**Protein kinase C iota type (Prkci), Rattus norvegicus [F1M7Y5]**

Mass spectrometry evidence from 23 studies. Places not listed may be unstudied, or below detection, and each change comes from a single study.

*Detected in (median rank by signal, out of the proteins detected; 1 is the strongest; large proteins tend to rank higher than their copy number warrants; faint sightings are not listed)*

- PC12 cells — rank 1700 of 3900 (1 study)
- hippocampus — rank 2900 of 5600 (5 studies, 2500 to 3800)
- cerebellum molecular layer — rank 2800 of 5100 (1 study)
- cultured neuronal cells — rank 3200 of 6300 (1 study)
- INS-1E cells — rank 4100 of 10000 (1 study)
- spinal cord — rank 3200 of 5700 (2 studies, 3000 to 3300)
- medial prefrontal cortex — rank 2900 of 4500 (1 study)
- lateral septum — rank 2600 of 3800 (1 study)
- submandibular gland — rank 3000 of 4700 (1 study)
- cortical neurons — rank 3000 of 4700 (1 study)
- neurointermediate lobe of pituitary — rank 3800 of 7400 (2 studies, 3200 to 4400)
- frontal cortex — rank 3200 of 4800 (1 study)
- heart primordium — rank 3900 of 7200 (1 study)
- primitive heart tube — rank 4400 of 7100 (1 study)
- bone marrow mesenchymal stromal cells — rank 5100 of 7300 (1 study)

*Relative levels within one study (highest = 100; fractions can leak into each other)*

- fractions of INS-1E cells: cytoplasm 100, nucleus 47, whole 37, membranes 8

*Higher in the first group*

- neonatal rat ventricular myocytes in culture; Tbx18 transduction vs GFP transduction: 1.4× (n=5)
- rat PC12 cells (total cell lysate); ATG5 knockout vs wild type: 2.1× (n=3)

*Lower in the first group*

- membrane-enriched fraction of rat L6 myoblast cell line differentiated into myotubes; 7-day myotubes vs undifferentiated myoblasts: 1.5× (n=3)
- lungs of neonatal rats; bronchopulmonary dysplasia model with vehicle vs sham: quantified only in Sham (n=6)

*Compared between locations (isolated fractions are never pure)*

- Rattus norvegicus INS-1E cells; cytoplasm vs total lysate: 1.9× higher (n=3)
- Rattus norvegicus INS-1E cells; membrane fraction vs total lysate: 5.3× lower (n=3)